RPL7A, 60S ribosomal protein L7a, Equus caballus

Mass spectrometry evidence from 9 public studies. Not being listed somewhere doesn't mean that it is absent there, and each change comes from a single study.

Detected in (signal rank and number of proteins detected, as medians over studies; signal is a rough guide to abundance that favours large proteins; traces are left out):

articular cartilage | no. 120 of 3000 (1 study)
endometrium | no. 320 of 2000 (1 study)
dental pulp | no. 250 of 880 (1 study)
left ventricle | no. 560 of 4500 (1 study)
right ventricle | no. 570 of 4600 (1 study)
myofibroblasts | no. 580 of 3200 (1 study)
superficial digital flexor tendon | no. 820 of 4600 (1 study)
yolk sac fluid | no. 360 of 660 (1 study)
deep digital flexor tendon | no. 990 of 3900 (1 study)
common digital extensor tendon | no. 1000 of 3800 (1 study)
left atrium | no. 1100 of 3100 (3 studies, 620 to 1700)
right atrium | no. 1300 of 3900 (2 studies, 650 to 1900)